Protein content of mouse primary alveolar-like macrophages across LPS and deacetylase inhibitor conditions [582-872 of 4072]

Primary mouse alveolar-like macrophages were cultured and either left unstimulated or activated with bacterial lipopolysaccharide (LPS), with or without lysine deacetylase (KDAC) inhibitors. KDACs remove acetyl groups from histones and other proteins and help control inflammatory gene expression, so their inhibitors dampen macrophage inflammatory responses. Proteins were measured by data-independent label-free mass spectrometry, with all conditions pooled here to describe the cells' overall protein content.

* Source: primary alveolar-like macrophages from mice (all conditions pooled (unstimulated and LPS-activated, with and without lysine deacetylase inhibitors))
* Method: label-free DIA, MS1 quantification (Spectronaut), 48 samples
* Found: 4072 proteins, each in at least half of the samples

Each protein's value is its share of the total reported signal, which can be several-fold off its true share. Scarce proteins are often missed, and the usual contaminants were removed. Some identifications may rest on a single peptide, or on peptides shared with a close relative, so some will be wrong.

Mapk1 (Mitogen-activated protein kinase 1) [P63085]: 0.029%; Rangap1 (Ran GTPase-activating protein 1) [P46061]: 0.029%; Cd74 (H-2 class II histocompatibility antigen gamma chain) [P04441]: 0.029%; Rad23b (UV excision repair protein RAD23 homolog B) [P54728]: 0.029%; Mat2a (S-adenosylmethionine synthase isoform type-2) [Q3THS6]: 0.029%; Pin1 (Peptidyl-prolyl cis-trans isomerase NIMA-interacting 1) [Q9QUR7]: 0.029%; Homer3 (Homer protein homolog 3) [Q99JP6]: 0.029%; Tra2b (Transformer-2 protein homolog beta) [P62996]: 0.029%; Atp6v1h (V-type proton ATPase subunit H) [Q8BVE3]: 0.029%; Ruvbl2 (RuvB-like 2) [Q9WTM5]: 0.029%; Jpt1 (Jupiter microtubule associated homolog 1) [P97825]: 0.029%; Pdcd5 (Programmed cell death protein 5) [P56812]: 0.029%.
Uqcrb (Cytochrome b-c1 complex subunit 7) [Q9D855]: 0.028%; Ero1a (ERO1-like protein alpha) [Q8R180]: 0.028%; Marco (Macrophage receptor MARCO) [Q60754]: 0.028%; Mcm4 (DNA replication licensing factor MCM4) [P49717]: 0.028%; Csde1 (Cold shock domain-containing protein E1) [Q91W50]: 0.028%; Map2k1 (Dual specificity mitogen-activated protein kinase kinase 1) [P31938]: 0.028%; Btf3 (Transcription factor BTF3) [Q64152]: 0.028%; Uap1l1 (UDP-N-acetylhexosamine pyrophosphorylase-like protein 1) [Q3TW96]: 0.028%; Zyx (Zyxin) [Q62523]: 0.028%; Idh1 (Isocitrate dehydrogenase [NADP] cytoplasmic) [O88844]: 0.028%; Polr1c (DNA-directed RNA polymerases I and III subunit RPAC1) [P52432]: 0.028%; Stk24 (Serine/threonine-protein kinase 24) [Q99KH8]: 0.028%.
Sf3b5 (Splicing factor 3B subunit 5) [Q923D4]: 0.028%; Serbp1 (SERPINE1 mRNA-binding protein 1) [Q9CY58]: 0.027%; Snx12 (Sorting nexin-12) [O70493]: 0.027%; Acp5 (Tartrate-resistant acid phosphatase type 5) [Q05117]: 0.027%; Txndc17 (Thioredoxin domain-containing protein 17) [Q9CQM5]: 0.027%; Tuba4a (Tubulin alpha-4A chain) [P68368]: 0.027%; Rbmx (RNA-binding motif protein, X chromosome) [Q9WV02]: 0.027%; Fus (RNA-binding protein FUS) [P56959]: 0.027%; Basp1 (Brain acid soluble protein 1) [Q91XV3]: 0.027%; Ybx1 (Y-box-binding protein 1) [P62960]: 0.027%; Htra2 (Serine protease HTRA2, mitochondrial) [Q9JIY5]: 0.027%; Rpl13a (Large ribosomal subunit protein uL13) [P19253]: 0.027%.
Smc1a (Structural maintenance of chromosomes protein 1A) [Q9CU62]: 0.027%; Pdcd10 (Programmed cell death protein 10) [Q8VE70]: 0.027%; Sephs1 (Selenide, water dikinase 1) [Q8BH69]: 0.027%; Usp5 (Ubiquitin carboxyl-terminal hydrolase 5) [P56399]: 0.027%; Ube2n (Ubiquitin-conjugating enzyme E2 N) [P61089]: 0.027%; Echs1 (Enoyl-CoA hydratase, mitochondrial) [Q8BH95]: 0.027%; Pex5 (Peroxisomal targeting signal 1 receptor) [O09012]: 0.027%; Adh5 (Alcohol dehydrogenase class-3) [P28474]: 0.026%; Hsd17b4 (Peroxisomal multifunctional enzyme type 2) [P51660]: 0.026%; Gnai2 (Guanine nucleotide-binding protein G(i) subunit alpha-2) [P08752]: 0.026%; Macroh2a1 (Core histone macro-H2A.1) [Q9QZQ8]: 0.026%; Mcm7 (DNA replication licensing factor MCM7) [Q61881]: 0.026%.
Samhd1 (Deoxynucleoside triphosphate triphosphohydrolase SAMHD1) [Q60710]: 0.026%; Mgst1 (Microsomal glutathione S-transferase 1) [Q91VS7]: 0.026%; Polr2k (DNA-directed RNA polymerases I, II, and III subunit RPABC4) [Q63871]: 0.026%; Il16 (Pro-interleukin-16) [O54824]: 0.026%; Timm9 (Mitochondrial import inner membrane translocase subunit Tim9) [Q9WV98]: 0.026%; Emc7 (Endoplasmic reticulum membrane protein complex subunit 7) [Q9EP72]: 0.026%; Rps11 (Small ribosomal subunit protein uS17) [P62281]: 0.026%; Rbm3 (RNA-binding protein 3) [O89086]: 0.026%; Mybbp1a (Myb-binding protein 1A) [Q7TPV4]: 0.026%; Prpf19 (Pre-mRNA-processing factor 19) [Q99KP6]: 0.026%; B2m (Beta-2-microglobulin) [P01887]: 0.026%; Ptbp1 (Polypyrimidine tract-binding protein 1) [P17225]: 0.026%.
Cbx5 (Chromobox protein homolog 5) [Q61686]: 0.026%; Ppa1 (Inorganic pyrophosphatase) [Q9D819]: 0.026%; Rrbp1 (Ribosome-binding protein 1) [Q99PL5]: 0.026%; Ctsa (Lysosomal protective protein) [P16675]: 0.026%; Tpm1 (Tropomyosin alpha-1 chain) [P58771]: 0.026%; Vps4b (Vacuolar protein sorting-associated protein 4B) [P46467]: 0.026%; Gstp1 (Glutathione S-transferase P 1) [P19157]: 0.026%; Akr1a1 (Aldo-keto reductase family 1 member A1) [Q9JII6]: 0.025%; Map4 (Microtubule-associated protein 4) [P27546]: 0.025%; Npepps (Puromycin-sensitive aminopeptidase) [Q11011]: 0.025%; Eif3g (Eukaryotic translation initiation factor 3 subunit G) [Q9Z1D1]: 0.025%; Mthfd1 (C-1-tetrahydrofolate synthase, cytoplasmic) [Q922D8]: 0.025%.
Aacs (Acetoacetyl-CoA synthetase) [Q9D2R0]: 0.025%; Psme2 (Proteasome activator complex subunit 2) [P97372]: 0.025%; Ppp1ca (Serine/threonine-protein phosphatase PP1-alpha catalytic subunit) [P62137]: 0.025%; Igf2bp3 (Insulin-like growth factor 2 mRNA-binding protein 3) [Q9CPN8]: 0.025%; U2af2 (Splicing factor U2AF 65 kDa subunit) [P26369]: 0.025%; Ndufa4 (Cytochrome c oxidase subunit NDUFA4) [Q62425]: 0.025%; Chchd3 (MICOS complex subunit Mic19) [Q9CRB9]: 0.025%; Bub3 (Mitotic checkpoint protein BUB3) [Q9WVA3]: 0.025%; Cse1l (Exportin-2) [Q9ERK4]: 0.025%; Sf1 (Splicing factor 1) [Q64213]: 0.025%; Vps36 (Vacuolar protein-sorting-associated protein 36) [Q91XD6]: 0.024%; Brk1 (Protein BRICK1) [Q91VR8]: 0.024%.
Cltb (Clathrin light chain B) [Q6IRU5]: 0.024%; Cpsf6 (Cleavage and polyadenylation specificity factor subunit 6) [Q6NVF9]: 0.024%; Kctd10 (BTB/POZ domain-containing adapter for CUL3-mediated RhoA degradation protein 3) [Q922M3]: 0.024%; Qdpr (Dihydropteridine reductase) [Q8BVI4]: 0.024%; Nsfl1c (NSFL1 cofactor p47) [Q9CZ44]: 0.024%; Nsun2 (RNA cytosine C(5)-methyltransferase NSUN2) [Q1HFZ0]: 0.024%; Gsdmd (Gasdermin-D) [Q9D8T2]: 0.024%; Gtf2f2 (General transcription factor IIF subunit 2) [Q8R0A0]: 0.024%; Tmed10 (Transmembrane emp24 domain-containing protein 10) [Q9D1D4]: 0.024%; Rab18 (Ras-related protein Rab-18) [P35293]: 0.024%; Stoml2 (Stomatin-like protein 2, mitochondrial) [Q99JB2]: 0.024%; Pfdn1 (Prefoldin subunit 1) [Q9CWM4]: 0.024%.
Cnbp (CCHC-type zinc finger nucleic acid binding protein) [P53996]: 0.024%; Ptgr1 (Prostaglandin reductase 1) [Q91YR9]: 0.024%; Mars1 (Methionine--tRNA ligase, cytoplasmic) [Q68FL6]: 0.024%; Ddx19a (ATP-dependent RNA helicase DDX19A) [Q61655]: 0.024%; Pygb (Glycogen phosphorylase, brain form) [Q8CI94]: 0.024%; Atp6v1g2 (V-type proton ATPase subunit G 2) [Q9WTT4]: 0.023%; Trim56 (E3 ubiquitin-protein ligase TRIM56) [Q80VI1]: 0.023%, found in 46 of 48; Rabif (Guanine nucleotide exchange factor MSS4) [Q91X96]: 0.023%, found in 47 of 48; Shmt1 (Serine hydroxymethyltransferase, cytosolic) [P50431]: 0.023%; Ccdc43 (Coiled-coil domain-containing protein 43) [Q9CR29]: 0.023%; Myo5a (Unconventional myosin-Va) [Q99104]: 0.023%; Ywhaq (14-3-3 protein theta) [P68254]: 0.023%.
Rbpj (Recombining binding protein suppressor of hairless) [P31266]: 0.023%, found in 44 of 48; Copg1 (Coatomer subunit gamma-1) [Q9QZE5]: 0.023%; Lrpprc (Leucine-rich PPR motif-containing protein, mitochondrial) [Q6PB66]: 0.023%; Rap1a (Ras-related protein Rap-1A) [P62835]: 0.023%; Mtdh (Protein LYRIC) [Q80WJ7]: 0.023%; Uchl3 (Ubiquitin carboxyl-terminal hydrolase isozyme L3) [Q9JKB1]: 0.023%; Banf1 (Barrier-to-autointegration factor) [O54962]: 0.023%; Nudc (Nuclear migration protein nudC) [O35685]: 0.023%; Syap1 (Synapse-associated protein 1) [Q9D5V6]: 0.023%; Cat (Catalase) [P24270]: 0.023%; Srrt (Serrate RNA effector molecule homolog) [Q99MR6]: 0.023%; Cyba (Cytochrome b-245 light chain) [Q61462]: 0.023%.
Arcn1 (Coatomer subunit delta) [Q5XJY5]: 0.023%; Eif6 (Eukaryotic translation initiation factor 6) [O55135]: 0.023%; Cnpy3 (Protein canopy homolog 3) [Q9DAU1]: 0.023%; Pfdn2 (Prefoldin subunit 2) [O70591]: 0.023%; Ddx46 (Probable ATP-dependent RNA helicase DDX46) [Q569Z5]: 0.023%; Psmd13 (26S proteasome non-ATPase regulatory subunit 13) [Q9WVJ2]: 0.023%; Eif4e (Eukaryotic translation initiation factor 4E) [P63073]: 0.023%; Casp1 (Caspase-1) [P29452]: 0.023%; Cyfip1 (Cytoplasmic FMR1-interacting protein 1) [Q7TMB8]: 0.023%; Sfxn3 (Sideroflexin-3) [Q91V61]: 0.023%; Caprin1 (Caprin-1) [Q60865]: 0.023%; Pdap1 (28 kDa heat- and acid-stable phosphoprotein) [Q3UHX2]: 0.023%.
Eif2s1 (Eukaryotic translation initiation factor 2 subunit 1) [Q6ZWX6]: 0.023%; Hpcal1 (Hippocalcin-like protein 1) [P62748]: 0.023%; Actbl2 (Beta-actin-like protein 2) [Q8BFZ3]: 0.022%; Nolc1 (Nucleolar and coiled-body phosphoprotein 1) [E9Q5C9]: 0.022%; Pdlim5 (PDZ and LIM domain protein 5) [Q8CI51]: 0.022%; Dnajc7 (DnaJ homolog subfamily C member 7) [Q9QYI3]: 0.022%; Nedd8 (Ubiquitin-like protein NEDD8) [P29595]: 0.022%; Api5 (Apoptosis inhibitor 5) [O35841]: 0.022%; Pttg1 (Securin) [Q9CQJ7]: 0.022%; Ube2k (Ubiquitin-conjugating enzyme E2 K) [P61087]: 0.022%; Sgta (Small glutamine-rich tetratricopeptide repeat-containing protein alpha) [Q8BJU0]: 0.022%; Mthfd1l (Monofunctional C1-tetrahydrofolate synthase, mitochondrial) [Q3V3R1]: 0.022%.
Fabp1 (Fatty acid-binding protein, liver) [P12710]: 0.022%, found in 41 of 48; Psmc5 (26S proteasome regulatory subunit 8) [P62196]: 0.022%; Mrpl12 (Large ribosomal subunit protein bL12m) [Q9DB15]: 0.022%; Nfu1 (NFU1 iron-sulfur cluster scaffold homolog, mitochondrial) [Q9QZ23]: 0.022%; Fth1 (Ferritin heavy chain) [P09528]: 0.022%; Sec31a (Protein transport protein Sec31A) [Q3UPL0]: 0.022%; Ubxn1 (UBX domain-containing protein 1) [Q922Y1]: 0.022%; Cox5b (Cytochrome c oxidase subunit 5B, mitochondrial) [P19536]: 0.022%; Itga5 (Integrin alpha-5) [P11688]: 0.022%; Vps35 (Vacuolar protein sorting-associated protein 35) [Q9EQH3]: 0.022%; Atp6v1c1 (V-type proton ATPase subunit C 1) [Q9Z1G3]: 0.022%; Sh3pxd2b (SH3 and PX domain-containing protein 2B) [A2AAY5]: 0.022%.
Eif3b (Eukaryotic translation initiation factor 3 subunit B) [Q8JZQ9]: 0.022%; Rpl35 (Large ribosomal subunit protein uL29) [Q6ZWV7]: 0.022%; Purb (Transcriptional regulator protein Pur-beta) [O35295]: 0.022%; Scel (Sciellin) [Q9EQG3]: 0.022%; Eif3d (Eukaryotic translation initiation factor 3 subunit D) [O70194]: 0.022%; Efhd2 (EF-hand domain-containing protein D2) [Q9D8Y0]: 0.022%; Arfgap2 (ADP-ribosylation factor GTPase-activating protein 2) [Q99K28]: 0.022%; Ruvbl1 (RuvB-like 1) [P60122]: 0.022%; Vdac3 (Non-selective voltage-gated ion channel VDAC3) [Q60931]: 0.022%; Get3 (ATPase GET3) [O54984]: 0.022%; Naca (Nascent polypeptide-associated complex subunit alpha, muscle-specific form) [P70670]: 0.022%; Trim28 (Transcription intermediary factor 1-beta) [Q62318]: 0.022%.
Hadha (Trifunctional enzyme subunit alpha, mitochondrial) [Q8BMS1]: 0.021%; Pmpcb (Mitochondrial-processing peptidase subunit beta) [Q9CXT8]: 0.021%; Tubb2b (Tubulin beta-2B chain) [Q9CWF2]: 0.021%; Eif3l (Eukaryotic translation initiation factor 3 subunit L) [Q8QZY1]: 0.021%; Sod2 (Superoxide dismutase [Mn], mitochondrial) [P09671]: 0.021%; Dap (Death-associated protein 1) [Q91XC8]: 0.021%; Pycr2 (Pyrroline-5-carboxylate reductase 2) [Q922Q4]: 0.021%; Vapb (Vesicle-associated membrane protein-associated protein B) [Q9QY76]: 0.021%; S100a6 (Protein S100-A6) [P14069]: 0.021%; Plp2 (Proteolipid protein 2) [Q9R1Q7]: 0.021%; Gclm (Glutamate--cysteine ligase regulatory subunit) [O09172]: 0.021%; P4ha1 (Prolyl 4-hydroxylase subunit alpha-1) [Q60715]: 0.021%.
Ganab (Neutral alpha-glucosidase AB) [Q8BHN3]: 0.021%; Ppp1r14b (Protein phosphatase 1 regulatory subunit 14B) [Q62084]: 0.021%; Supt16h (FACT complex subunit SPT16) [Q920B9]: 0.021%; Farsb (Phenylalanine--tRNA ligase beta subunit) [Q9WUA2]: 0.021%; Rpl37a (Large ribosomal subunit protein eL43) [P61514]: 0.021%; Rpl29 (Large ribosomal subunit protein eL29) [P47915]: 0.021%; Rpa2 (Replication protein A 32 kDa subunit) [Q62193]: 0.021%; Pgrmc1 (Membrane-associated progesterone receptor component 1) [O55022]: 0.021%; Rpl26 (Large ribosomal subunit protein uL24) [P61255]: 0.021%; Got1 (Aspartate aminotransferase, cytoplasmic) [P05201]: 0.021%; Alyref (THO complex subunit 4) [O08583]: 0.021%; Eloc (Elongin-C) [P83940]: 0.021%.
Hk2 (Hexokinase-2) [O08528]: 0.021%; Cyrib (CYFIP-related Rac1 interactor B) [Q921M7]: 0.021%; Mif (Macrophage migration inhibitory factor) [P34884]: 0.021%; Ifi205a (Interferon-activable protein 205-A) [Q8CGE8]: 0.021%, found in 44 of 48; Dhrs7b (Dehydrogenase/reductase SDR family member 7B) [Q99J47]: 0.021%; Mcm2 (DNA replication licensing factor MCM2) [P97310]: 0.021%; Afg3l2 (Mitochondrial inner membrane m-AAA protease component AFG3L2) [Q8JZQ2]: 0.021%; Oxct1 (Succinyl-CoA:3-ketoacid coenzyme A transferase 1, mitochondrial) [Q9D0K2]: 0.021%; Ehd1 (EH domain-containing protein 1) [Q9WVK4]: 0.021%; Edf1 (Endothelial differentiation-related factor 1) [Q9JMG1]: 0.021%; Cdc37 (Hsp90 co-chaperone Cdc37) [Q61081]: 0.02%; Mapk3 (Mitogen-activated protein kinase 3) [Q63844]: 0.02%.
Snu13 (NHP2-like protein 1) [Q9D0T1]: 0.02%; Tuba8 (Tubulin alpha-8 chain) [Q9JJZ2]: 0.02%, found in 45 of 48; Pfkp (ATP-dependent 6-phosphofructokinase, platelet type) [Q9WUA3]: 0.02%; Cdc5l (Cell division cycle 5-like protein) [Q6A068]: 0.02%; Srsf9 (Serine/arginine-rich splicing factor 9) [Q9D0B0]: 0.02%; Ubap2l (Ubiquitin-associated protein 2-like) [Q80X50]: 0.02%; Copb2 (Coatomer subunit beta') [O55029]: 0.02%; Srsf10 (Serine/arginine-rich splicing factor 10) [Q9R0U0]: 0.02%; Ssr4 (Translocon-associated protein subunit delta) [Q62186]: 0.02%; Cpt1a (Carnitine O-palmitoyltransferase 1, liver isoform) [P97742]: 0.02%; Park7 (Parkinson disease protein 7 homolog) [Q99LX0]: 0.02%; Ctbp1 (C-terminal-binding protein 1) [O88712]: 0.02%.
Qars1 (Glutamine--tRNA ligase) [Q8BML9]: 0.02%; Abcf1 (ATP-binding cassette sub-family F member 1) [Q6P542]: 0.02%; Hsph1 (Heat shock protein 105 kDa) [Q61699]: 0.02%; Tom1 (Target of Myb1 membrane trafficking protein) [O88746]: 0.02%; Blvra (Biliverdin reductase A) [Q9CY64]: 0.02%; Trappc3 (Trafficking protein particle complex subunit 3) [O55013]: 0.02%; Cebpb (CCAAT/enhancer-binding protein beta) [P28033]: 0.02%; Pym1 (Partner of Y14 and mago) [Q8CHP5]: 0.02%; Mapk1ip1l (MAPK-interacting and spindle-stabilizing protein-like) [Q8BH93]: 0.02%; Mtatp8 (ATP synthase F(0) complex subunit 8) [P03930]: 0.02%; Aars1 (Alanine--tRNA ligase, cytoplasmic) [Q8BGQ7]: 0.02%; Mcm5 (DNA replication licensing factor MCM5) [P49718]: 0.02%.
Pnisr (Arginine/serine-rich protein PNISR) [A2AJT4]: 0.02%; Cycs (Cytochrome c, somatic) [P62897]: 0.02%; Kif5b (Kinesin-1 heavy chain) [Q61768]: 0.02%; Scarb2 (Lysosome membrane protein 2) [O35114]: 0.02%; Uba1 (Ubiquitin-like modifier-activating enzyme 1) [Q02053]: 0.02%; Rps15a (Small ribosomal subunit protein uS8) [P62245]: 0.02%; Cd2ap (CD2-associated protein) [Q9JLQ0]: 0.02%; Nup62 (Nuclear pore glycoprotein p62) [Q63850]: 0.019%; Anxa11 (Annexin A11) [P97384]: 0.019%; Paics (Bifunctional phosphoribosylaminoimidazole carboxylase/phosphoribosylaminoimidazole succinocarboxamide synthetase) [Q9DCL9]: 0.019%; Coro7 (Coronin-7) [Q9D2V7]: 0.019%; Timm8b (Mitochondrial import inner membrane translocase subunit Tim8 B) [P62077]: 0.019%.
Twf2 (Twinfilin-2) [Q9Z0P5]: 0.019%; S100a13 (Protein S100-A13) [P97352]: 0.019%; Hmga1 (High mobility group protein HMG-I/HMG-Y) [P17095]: 0.019%; Mtap (S-methyl-5'-thioadenosine phosphorylase) [Q9CQ65]: 0.019%; Galk1 (Galactokinase) [Q9R0N0]: 0.019%; Xpnpep1 (Xaa-Pro aminopeptidase 1) [Q6P1B1]: 0.019%; Atp6v1d (V-type proton ATPase subunit D) [P57746]: 0.019%; Impa2 (Inositol monophosphatase 2) [Q91UZ5]: 0.019%; Metap1 (Methionine aminopeptidase 1) [Q8BP48]: 0.019%; Psmb2 (Proteasome subunit beta type-2) [Q9R1P3]: 0.019%; Nt5c (5'(3')-deoxyribonucleotidase, cytosolic type) [Q9JM14]: 0.019%; Trap1 (Heat shock protein 75 kDa, mitochondrial) [Q9CQN1]: 0.019%.
Dnpep (Aspartyl aminopeptidase) [Q9Z2W0]: 0.019%; Gsk3b (Glycogen synthase kinase-3 beta) [Q9WV60]: 0.019%; Gpi (Glucose-6-phosphate isomerase) [P06745]: 0.019%; Lamp1 (Lysosome-associated membrane glycoprotein 1) [P11438]: 0.019%, found in 46 of 48; Myo1g (Unconventional myosin-Ig) [Q5SUA5]: 0.019%; Ublcp1 (Ubiquitin-like domain-containing CTD phosphatase 1) [Q8BGR9]: 0.019%; Sptbn1 (Spectrin beta chain, non-erythrocytic 1) [Q62261]: 0.019%; Snrpd2 (Small nuclear ribonucleoprotein Sm D2) [P62317]: 0.019%; Qki (KH domain-containing RNA-binding protein QKI) [Q9QYS9]: 0.019%; Eif1 (Eukaryotic translation initiation factor 1) [P48024]: 0.019%; Casp8 (Caspase-8) [O89110]: 0.019%; Lars1 (Leucine--tRNA ligase, cytoplasmic) [Q8BMJ2]: 0.019%.
Vamp8 (Vesicle-associated membrane protein 8) [O70404]: 0.019%; Eny2 (Transcription and mRNA export factor ENY2) [Q9JIX0]: 0.019%; Hnrnpdl (Heterogeneous nuclear ribonucleoprotein D-like) [Q9Z130]: 0.018%; Tcof1 (Treacle protein) [O08784]: 0.018%; Anxa7 (Annexin A7) [Q07076]: 0.018%; Eif2s3x (Eukaryotic translation initiation factor 2 subunit 3, X-linked) [Q9Z0N1]: 0.018%; Oat (Ornithine aminotransferase, mitochondrial) [P29758]: 0.018%; Agfg1 (Arf-GAP domain and FG repeat-containing protein 1) [Q8K2K6]: 0.018%; Psmd7 (26S proteasome non-ATPase regulatory subunit 7) [P26516]: 0.018%; Cope (Coatomer subunit epsilon) [O89079]: 0.018%; Serpinb6 (Serpin B6) [Q60854]: 0.018%; Atp2a2 (Sarcoplasmic/endoplasmic reticulum calcium ATPase 2) [O55143]: 0.018%.
Chd4 (Chromodomain-helicase-DNA-binding protein 4) [Q6PDQ2]: 0.018%; Pgp (Glycerol-3-phosphate phosphatase) [Q8CHP8]: 0.018%; Umps (Uridine 5'-monophosphate synthase) [P13439]: 0.018%; Ptprc (Receptor-type tyrosine-protein phosphatase C) [P06800]: 0.018%; Nln (Neurolysin, mitochondrial) [Q91YP2]: 0.018%; Arhgef1 (Rho guanine nucleotide exchange factor 1) [Q61210]: 0.018%; Yars1 (Tyrosine--tRNA ligase, cytoplasmic) [Q91WQ3]: 0.018%; Actc1 (Actin, alpha cardiac muscle 1) [P68033]: 0.018%; Tpt1 (Translationally-controlled tumor protein) [P63028]: 0.018%; Guk1 (Guanylate kinase) [Q64520]: 0.018%; H2ax (Histone H2AX) [P27661]: 0.018%; Gfus (GDP-L-fucose synthase) [P23591]: 0.018%.
Atp5mf (ATP synthase F(0) complex subunit f, mitochondrial) [P56135]: 0.018%; Otub1 (Ubiquitin thioesterase OTUB1) [Q7TQI3]: 0.018%; Rhoa (Transforming protein RhoA) [Q9QUI0]: 0.018%.